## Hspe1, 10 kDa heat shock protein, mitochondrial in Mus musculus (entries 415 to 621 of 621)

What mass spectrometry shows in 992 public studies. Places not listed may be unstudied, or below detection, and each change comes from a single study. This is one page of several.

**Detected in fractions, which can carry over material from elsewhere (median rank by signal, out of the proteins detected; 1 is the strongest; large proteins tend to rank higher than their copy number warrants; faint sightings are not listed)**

• gonadal white adipocytes, culture medium  no. 230 of 6900 (1 study)
• liver, extracellular matrix  no. 150 of 2800 (1 study)
• striatum, crude synaptosomes  no. 82 of 830 (1 study)
• skeletal muscle, mitochondria  no. 76 of 680 (2 studies, 59 to 94)
• hippocampus, plaque penumbra 1  no. 56 of 360 (1 study)
• brain microvessels, microvascular fragments  no. 290 of 9100 (1 study)
• hippocampus, P2 membrane fraction  no. 160 of 2900 (1 study)
• primary myoblasts, cytoplasm  no. 190 of 3800 (1 study)
• E0771 LM2 cells, plasma membrane  no. 180 of 3300 (1 study)
• lung, nuclear extract  no. 280 of 7400 (1 study)
• heart, mitochondria  no. 100 of 890 (14 studies, middle half 88 to 130)
• fibroblasts, culture medium  no. 150 of 1900 (2 studies, 72 to 220)
• liver, membranes  no. 210 of 3500 (1 study)
• hippocampus, plaque penumbra 2  no. 74 of 440 (1 study)
• cerebral cortex, synaptic membranes  no. 130 of 1100 (1 study)
• triceps brachii muscle, soluble fraction  no. 110 of 720 (1 study)
• cerebral cortex, synaptoneurosomes  no. 310 of 5500 (2 studies, 98 to 520)
• hippocampus, synaptosomes  no. 260 of 3900 (6 studies, 41 to 570)
• 3T3-J2 fibroblasts, culture medium  no. 140 of 1100 (1 study)
• RAW264.7 cells, phagosomes  no. 230 of 2800 (1 study)
• intestinal organoids, mitochondria  no. 240 of 2700 (1 study)
• brain, synaptosomes  no. 200 of 1800 (1 study)
• GT1-7 cells, mitochondria  no. 280 of 3400 (1 study)
• embryonic stem cells, acid-extracted histones  no. 160 of 1200 (1 study)
• retina photoreceptor segments, photoreceptor segments  no. 270 of 3000 (1 study)
• Matrigel, extracellular matrix  no. 110 of 460 (1 study)
• brain endothelial cells, culture medium  no. 230 of 2000 (1 study)
• pancreatic cancer cells, culture medium  no. 290 of 2800 (1 study)
• pancreas, peptide fraction (molecular weight cut-off filtrate)  no. 120 of 510 (1 study)
• striatum, synaptic membranes  no. 290 of 2700 (2 studies, 87 to 490)
• heart, decellularized extracellular matrix  no. 290 of 2600 (1 study)
• cortical cultures, culture medium (Mus musculus with Human alphaherpesvirus 1)  no. 290 of 2600 (1 study)
• embryonic stem cells, nuclear extract  no. 330 of 3200 (2 studies, 170 to 480)
• mesothelial cells, cytosol  no. 400 of 4200 (1 study)
• cerebral cortex, synaptic fraction  no. 250 of 1700 (1 study)
• bone marrow, cytoplasm  no. 530 of 7300 (1 study)
• heart, membranes  no. 390 of 3800 (2 studies, 260 to 510)
• gastrocnemius muscle, soluble fraction  no. 420 of 4300 (1 study)
• reprogrammed hepatocytes, culture medium  no. 260 of 1700 (1 study)
• pluripotent stem cells, chromatin  no. 490 of 5600 (1 study)
• cortical cultures, culture medium  no. 330 of 2500 (1 study)
• cerebellum, synaptic membranes  no. 370 of 3000 (1 study)
• induced regulatory T cells, cell surface  no. 330 of 2400 (1 study)
• sciatic nerve, myelin  no. 220 of 1000 (1 study)
• astrocytes, culture medium  no. 400 of 3400 (1 study)
• dental epithelium, nucleus  no. 310 of 2000 (1 study)
• striatum synaptosomes, synaptosomes  no. 360 of 2500 (1 study)
• cerebral cortex, synaptosomes  no. 580 of 6400 (2 studies, 570 to 580)
• embryonic fibroblasts, membranes  no. 440 of 3700 (1 study)
• brain, synaptic vesicles  no. 410 of 3100 (1 study)
• brain, synaptoneurosomes  no. 480 of 4300 (1 study)
• brain, nucleus  no. 420 of 3100 (1 study)
• skeletal muscle, cytosol  no. 290 of 1500 (1 study)
• MH-S cells, extracellular vesicles  no. 500 of 4300 (1 study)
• hepatocytes, culture medium  no. 280 of 1400 (1 study)
• lung, soluble fraction  no. 340 of 1900 (1 study)
• 8661 pancreatic cancer cells, culture medium  no. 410 of 2600 (1 study)
• 9091 pancreatic cancer cells, culture medium  no. 440 of 2700 (1 study)
• liver, nucleus  no. 450 of 2800 (1 study)
• brain, myelin  no. 280 of 1000 (1 study)
• B16-F10 cells, extracellular vesicles  no. 360 of 1500 (1 study)
• brain, extracellular vesicles  no. 320 of 1200 (2 studies, 280 to 360)
• embryonic stem cells, nucleus  no. 600 of 4200 (3 studies, 340 to 660)
• lung, insoluble fraction  no. 420 of 2000 (1 study)
• GT1-7 cells, light organelle pellet  no. 650 of 3500 (1 study)
• MC38 cells, culture medium  no. 460 of 1800 (1 study)
• retina, membranes  no. 800 of 4200 (1 study)
• cortical neurons, membranes  no. 580 of 2100 (1 study)
• retina outer nuclear layer, outer nuclear layer  no. 760 of 3200 (1 study)
• prefrontal cortex, synaptic membranes  no. 760 of 3100 (1 study)
• kidney, extracted fraction  no. 670 of 2300 (1 study)
• brain and spinal cord, myelin  no. 920 of 4400 (1 study)
• heart left ventricle, soluble fraction  no. 900 of 3800 (1 study)
• liver, post-nuclear supernatant  no. 920 of 3800 (1 study)
• hippocampus, cytosol  no. 1400 of 7800 (1 study)
• C2C12 cells, nucleus  no. 1300 of 5800 (1 study)
• bone marrow neutrophils, neutrophil extracellular traps  no. 1200 of 4600 (1 study)
• cerebral cortex, cytosol  no. 2000 of 8200 (1 study)

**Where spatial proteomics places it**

• mitochondrion  cortical neurons, liver, E14TG2a cells, RAW264.7 cells

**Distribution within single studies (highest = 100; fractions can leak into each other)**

• left ventricle 100, right ventricle 86, right atrium 35, left atrium 34
• kidney 100, lung 57, spleen 21, thymus 20
• skeletal muscle 100, muscle-tendon junction 75, tendon 41
• BV-2 cells 100, microglia 57, cultured microglia 38
• liver 100, kidney 98, brain 49
• liver 100, heart 84, kidney 58, skeletal muscle 36, down to bone marrow 7
• dorsal spinal cord 100, sciatic nerve 40, dorsal root ganglion 37, paw skin 14
• fractions of 4T1 cells: motile vesicles 100, blebbisomes 57, 2800 g pellet 17, large extracellular vesicles 4, down to small extracellular vesicles 1

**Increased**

• primary B cells from mouse lymph nodes, activated in culture | LPS + IL-4 stimulation vs naive | 1.6x (n=3)
• primary B cells from mouse lymph nodes | activated vs naive | 2.3x (n=3)
• CD19+ B cells sorted from lymph nodes of adult C57BL/6 mice | LPS and IL-4 (24 h) vs naive | 1.7x (n=3)
• splenic CD23+ B cells from mice, purified and stimulated in vitro | TLR9 ligand added vs none, in wild-type B cells stimulated with anti-IgM and anti-CD40 | 1.5x (n=4)
• splenic CD23+ B cells from mice, purified and stimulated in vitro | TLR9 ligand added vs none, in Rock1 knockout B cells stimulated with anti-IgM and anti-CD40 | 1.5x (n=4)
• B cells purified from lymph nodes of adult C57BL/6 mice | anti-IgM (40 h) vs naive | 2.1x (n=3)
• B cells purified from lymph nodes of adult C57BL/6 mice | anti-IgM + anti-CD40 (40 h) vs naive | 2.3x (n=3)
• B cells purified from lymph nodes of adult C57BL/6 mice | anti-IgM + anti-CD40 + IL-4 (40 h) vs naive | 2.2x (n=3)
• B cells purified from lymph nodes of adult C57BL/6 mice | anti-IgM + IL-4 (40 h) vs naive | 1.6x (n=3)
• Ly6C-high CD11b-low monocytes (homeostatic osteoclast precursors) sorted from bone marrow of mice | chronic inflammation vs control, in CD11b-low precursors | 1.7x (n=4)
• brain of C57BL/6J mice | 4 weeks vs 1 week of age | 1.7x (n=9)
• crude mitochondrial fraction from brown adipose tissue of adult mice | cold (6 °C) for 3 days vs thermoneutrality (30 °C) | 1.6x (n=3)
• CD8+ T cells from wild-type mice | CD3/CD28 stimulation for 48 h vs not stimulated, Foxk1 knockout | 1.8x (n=4)
• cerebellum of adult mice | insulin glargine vs vehicle, in Atm knockout | 1.6x (n=3)
• mouse embryonic fibroblasts and early iPSC colonies during reprogramming with Yamanaka factors | CYLD-deficient vs wild-type, day 3 of reprogramming | 2x (n=3)
• mouse embryonic fibroblasts and early iPSC colonies during reprogramming with Yamanaka factors | CYLD-deficient vs wild-type, day 4 of reprogramming | 2.2x (n=3)
• mouse embryonic fibroblasts and early iPSC colonies during reprogramming with Yamanaka factors | day 3 vs day 0 of reprogramming, CYLD-deficient | 1.7x (n=3)
• mouse CCE embryonic stem cells | catalytic-mutant LSD1 (A540E/K662A) rescue vs Lsd1 knockout | 1.3x (n=4)
• gastrocnemius muscle of adult male mice | COX10 knockout vs wild type | 2.5x (n=3)
• ultrapure mitochondria isolated from hearts of 11-week-old mice | Ssbp1 knockout vs control | 2x (n=5)
• ultrapure mitochondria isolated from hearts of 17-week-old mice | Ssbp1 knockout vs control | 2.9x (n=5)
• heart tissue of mice | heterozygous Chchd10 mutant knock-in vs wild type | 1.3x (n=4)
• Percoll-purified mitochondria from hearts of mice | Polrmt knockout vs control | 1.7x (n=9)
• Percoll-purified mitochondria from hearts of mice | Tfam knockout vs control | 1.9x (n=2)
• Percoll-purified mitochondria from hearts of mice | Mterf4 knockout vs control | 1.6x (n=4)
• hearts of C57BL/6J mice | Ant1 knockout vs wild type | 1.9x (n=3)
• heart tissue of mice | Barth syndrome model vs wild type, both given solvent | 1.9x (n=3)
• immortalized mouse macrophages (wild type) | LPS (24 h) vs untreated | 1.5x (n=3)
• intestinal epithelial cells isolated from the colon of mice | wild-type Citrobacter rodentium infection vs uninfected | 1.4x (n=2)
• kidney of C57BL/6J mice | 4 weeks vs 1 week of age | 2.4x (n=10)
• whole lenses of 6-week-old C57BL/6 mice | Crybb3 promoter deletion vs wild type, 6 weeks old | 1.8x (n=2)
• leukemia stem cell-enriched GFP+Kit+ bone marrow cells from mice transplanted with LSK cells transduced with an oncogene | AML1-ETO-driven vs MLL-AF9-driven leukemia | 1.7x (n=4)
• liver tissue of adult male C57BL/6N mice on a high-fat diet | IMT vs vehicle, both on a high-fat diet | 1.7x (n=3)
• liver of mice | liver-specific Lonp1 knockout vs wild type | 1.6x (n=3)
• cultured primary mouse mast cells | IgE and IL-4 vs untreated | 1.8x (n=4)
• naive CD4+ T cells purified from spleens of mice | 24 h activation with anti-CD3/CD28 vs resting, young mice | 2.1x (n=3)
• mouse NIH-3T3 fibroblasts | valinomycin vs vehicle | 1.8x (n=3)
• quadriceps muscle of young mice | voluntary wheel running vs sedentary, female mice at ZT16 | 1.6x (n=3)
• back skin of mice | old vs young | 1.7x (n=4)
• subcutaneous white adipose tissue of male C57BL/6J mice | cold (5 °C) vs thermoneutral (30 °C), 3 weeks | 3.2x (n=5)
• superior mesenteric artery of 14-week-old mice | smooth muscle-specific LRP1 knockout vs wild type | 5.1x (n=4)
• testis of 11-month-old male mice | human aromatase overexpression (AROM+) vs wild type | 2.1x (n=3)
• white adipose tissue of mice | 5% protein vs 20% protein diet, both high-carbohydrate, wild type | 2.5x (n=4)

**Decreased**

• 3T3-L1 adipocytes differentiated in culture | Lactobacillus reuteri lysate vs untreated, day 8 of differentiation | 1.6x (n=4)
• secreted proteins in concentrated culture supernatant of mouse 9091 pancreatic cancer cells | trametinib plus nintedanib (3 days) vs untreated | 1.8x (n=3)
• splenic follicular B cells from mice, sorted and activated in culture with anti-IgM and IL-4 for 24 h | Myc knockout vs control | 2.5x (n=3)
• single pre-implantation mouse embryos | mTOR inhibitor (2 days) vs normal E4.5 | 1.6x (n=5)
• membrane fraction of bone marrow cells from INR leukemic mice co-cultured with bone marrow endothelial cells | Compound 27 Elovl1 inhibitor (7 days) vs vehicle | 3.7x (n=3)
• myelin purified from brains of mice | Fa2h knockout vs wild type, at 13 months of age | 1.5x (n=3)
• ribosome-associated proteins enriched by RAPIDASH from mouse E14 embryonic stem cells vs ribosome-containing sucrose cushion pellet from mouse E14 embryonic stem cells | RAPIDASH eluate vs sucrose cushion pellet | 3.4x (n=3)
• epididymal visceral white adipose tissue of mice | 8 weeks high-fat diet vs 8 weeks regular chow | 1.9x (n=5)
• NP-40 soluble fraction of left ventricles of 14-17 week old mice | Rbm20 P635L knock-in vs wild type | 1.4x (n=6)
• NP-40 soluble fraction of left ventricles of 14-17 week old mice | Rbm20 R636Q knock-in vs wild type | 1.4x (n=6)
• neutrophils differentiated from mouse Hoxb8 cells for 4 days vs mouse Hoxb8 cell-derived progenitors, before differentiation | day 4 neutrophils vs day 0 progenitors, control cells | 2.7x (n=3)
• immortalized bone-marrow-derived macrophages from mice | Pam3CSK4 priming then transfected lipid IVa vs untreated | 1.6x (n=3)
• kidney of adult mice | unilateral ureteral obstruction vs sham operation | 4x (n=5)
• whole lenses of postnatal day 1 C57BL/6J mice vs whole lenses of embryonic day 15.5 C57BL/6J mice | postnatal day 1 vs embryonic day 15.5, wild type | 1.4x (n=3)
• whole lenses of postnatal day 30 C57BL/6J mice vs whole lenses of postnatal day 1 C57BL/6J mice | postnatal day 30 vs postnatal day 1, wild type | 1.4x (n=3)
• liver of BALB/c nude mice | SEKI melanoma xenograft cachexia vs tumour-free controls, females | 1.4x (n=2)
• liver of 1-year-old mice | Fbxl4 knockout vs wild type | 1.7x (n=3)
• liver of male C57BL/6 mice | CCl4 vs olive oil control | 1.3x (n=3)
• quiescent primary lung fibroblasts from mice, grown to confluence in culture | 32 °C vs 37 °C, both in 350 mOsm/l medium | 1.5x (n=2)
• SILAC heavy-labelled mouse MIN6 insulinoma cells | obese-mouse adipocyte EVs (ultracentrifugation) vs vehicle | 1.7x (n=4)
• oocyte-like cells (mini-oocytes) induced in culture from mouse embryonic stem cells vs fully grown oocytes collected from ovaries of mice | 4F mini-oocytes (day 21) vs in vivo fully grown oocytes | 3.1x (n=3)
• oocyte-like cells (mini-oocytes) induced in culture from mouse embryonic stem cells vs fully grown oocytes collected from ovaries of mice | 8F mini-oocytes (day 21) vs in vivo fully grown oocytes | 2.2x (n=3)
• serum-free conditioned medium of mouse RAW264.7 macrophage cells | DMXAA (4 h) vs DMSO | 1.7x (n=3)
• right ventricle of mice | Pkp2 conditional knockout vs control | 1.7x (n=5)
• synaptic membrane fraction from striatum of mice | glutamatergic neuron-specific Fbxo7 knockout vs wild type | 1.6x (n=3)
• 24 h urine collections from adult LRP2(fl/fl);apoE-Cre mice | proximal tubule megalin deletion vs Cre-negative control, before cardiac arrest and CPR | 2.6x (n=2)

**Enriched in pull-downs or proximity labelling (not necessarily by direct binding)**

• APEX2 proximity-labelling streptavidin pull-downs from mouse C2C12 myoblasts | Twinkle-APEX2 vs empty vector | 56x (n=3)
• APEX2 proximity-labelling streptavidin pull-downs from mouse C2C12 myoblasts | Twinkle-K320E-APEX2 vs empty vector | 62x (n=3)
• anti-FLAG pull-downs from nuclear extract of mouse epiblast stem cells | MBD3-3xFLAG pull-down vs untagged control pull-down | quantified only in MBD3-FLAG (n=3)
• anti-GFP pull-downs from mouse fibroblasts expressing EGFP-tagged bait | EGFP-Fis1 pull-down vs EGFP-OMP25 pull-down | 3.9x (n=3)
• streptavidin pull-downs of TurboID-biotinylated proteins from hippocampus-cortex of adult C57BL/6J mice expressing TurboID in neurons after 5 days of biotin in drinking water | BIN1 isoform 1-TurboID vs cytosolic TurboID proximity labeling | 3.5x (n=9)
• streptavidin pull-downs from biotin-labelled mouse IMCD3 cells | cilia-targeted BioID2 vs BioID2 alone, both wild type | 2x (n=6, technical repeats)
• streptavidin pull-downs from mouse N2a cells stably expressing myc-APEX2-CCNF | APEX2-CCNF biotinylation with biotin-phenol vs without biotin-phenol | 23x (n=3)
• streptavidin pull-downs of TurboID-biotinylated proteins from mouse N2a neuroblastoma cells stably expressing TurboID, labelled with 50 µM biotin for 30 min | BIN1 isoform 1-TurboID vs cytosolic TurboID proximity labeling | 7.7x (n=3)
• streptavidin pull-downs from plantar paw skin of adult mice fed biotin water | Advillin-Cre TurboID vs Cre-negative control, both given biotin water | 2.4x (n=9)
• antibody-guided proximity-labeling pull-downs from mouse RAW264.7 macrophage cells | SSBP1 antibody vs PABPC1 antibody | 3.6x (n=3)

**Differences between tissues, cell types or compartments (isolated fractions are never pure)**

• extracellular vesicles from mouse 4T1 breast cancer cells | MoVes vs small EVs | 890x higher (n=3)
• extracellular vesicles from mouse 4T1 breast cancer cells | MoVes vs large EVs | 20x higher (n=3)
• Mus musculus brain | MDVs vs parental mitochondria, PINK1 wild-type | 22x higher (n=3)
• Mus musculus brain | MDVs vs parental mitochondria, PINK1 knockout | 19x higher (n=3)
• Mus musculus brain | pericentric heterochromatin vs whole nuclei, brain | quantified only in brain nuclei (n=3)
• Mus musculus synaptic membranes | cerebellum vs hippocampus, males | 2.4x higher (n=4)
• Mus musculus | dorsal spinal cord vs dorsal root ganglia | 2.7x higher (n=6)
• FACS-sorted cells from mouse embryonic stem cell-derived gastruloids | RFP-positive vs reporter-negative cells | 2.1x lower (n=3)
• Mus musculus | kidney vs brain | 1.9x higher (n=2)
• Mus musculus nuclear extract | kidney vs liver, ZT7 | 2.6x higher (n=3)
• Mus musculus | abscess vs cortex, 4 days post infection | 2.2x lower (n=3)
• heart tissue of mice | left atrium vs left ventricle | 2.6x lower (n=3)
• Mus musculus mitochondria | liver vs heart | 1.9x higher (n=5)
• Mus musculus | liver vs brain | 1.5x higher (n=2)
• Mus musculus liver | pericentric heterochromatin vs whole nuclei, liver | quantified only in liver nuclei (n=3)
• Mus musculus | liver vs brain | 2x higher (n=2)
• Mus musculus | lung vs kidney | 2x lower (n=3)
• Mus musculus nuclear extract | lung vs liver, ZT10 | 5.5x lower (n=3)
• mouse neural stem cells | nucleus vs whole cell input | 2.1x lower (n=4)
• mouse neural stem cells | nucleus vs cytosol | 2.9x lower (n=4)
• Mus musculus | pDC vs cDC1 | 3.3x lower (n=4)
• Mus musculus | pDC vs cDC2 | 6.1x higher (n=4)
• Mus musculus | preCFU-E vs preMegE, both wild type | 2x higher (n=3)
• Mus musculus | outer nuclear layer vs photoreceptor segments, in control mice | 3.7x lower (n=6)
• heart tissue of mice | right atrium vs right ventricle | 2.4x lower (n=3)
• Mus musculus | epithelial cell-enriched fraction vs whole jejunum tissue | 1.9x higher (n=9)
• Mus musculus T-cell blasts | TIS vs parental cell lysate | 11x lower (n=3)
• Mus musculus T-cell blasts | exosomes vs parental cell lysate | 6.4x lower (n=3)
• Mus musculus T-cell blasts | TIS vs parental cell lysate | 2.8x lower (n=3)
• Mus musculus T-cell blasts | exosomes vs parental cell lysate | 5.5x lower (n=3)
• soleus muscle of mice, dissected into parts | tendon vs central muscle | 2.4x lower (n=4)
• soleus muscle of mice, dissected into parts | tendon vs muscle-tendon junction | 1.9x lower (n=4)

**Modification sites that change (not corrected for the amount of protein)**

• S51 phosphorylation (Q64433): mouse 3T3-L1 adipocytes differentiated in culture | dexamethasone vs untreated, both insulin-stimulated | 1.9x higher (n=4)
• S51 phosphorylation (Q64433): mouse 3T3-L1 adipocytes differentiated in culture | dexamethasone vs untreated, both unstimulated | 2.3x higher (n=4)
• S51 phosphorylation (Q64433): mouse Ba/F3 pro-B cells expressing JAK2 | JAK2 V617F vs wild-type JAK2, both untreated | quantified only in V617F untreated (n=4)
• S57 phosphorylation (Q64433): mouse 3T3-L1 adipocytes differentiated in culture | dexamethasone vs untreated, both insulin-stimulated | 1.9x higher (n=4)
• S57 phosphorylation (Q64433): mouse 3T3-L1 adipocytes differentiated in culture | dexamethasone vs untreated, both unstimulated | 1.9x higher (n=4)
• S57 phosphorylation (Q64433): mouse Ba/F3 pro-B cells expressing JAK2 V617F | Ybx1 shRNA knockdown vs non-targeting shRNA | quantified only in Ybx1 knockdown (n=4)
• S94 phosphorylation (Q64433): mouse 3T3-L1 adipocytes differentiated in culture | dexamethasone vs untreated, both insulin-stimulated | 2.5x higher (n=4)
• S94 phosphorylation (Q64433): mouse 3T3-L1 adipocytes differentiated in culture | dexamethasone vs untreated, both unstimulated | 2.5x higher (n=4)
• Y88 phosphotyrosine (Q64433): mouse NMuMG mammary epithelial cells stably expressing the indicated construct | Fgfr2 lacking exon 18 vs full-length Fgfr2 | 3.2x higher (n=3)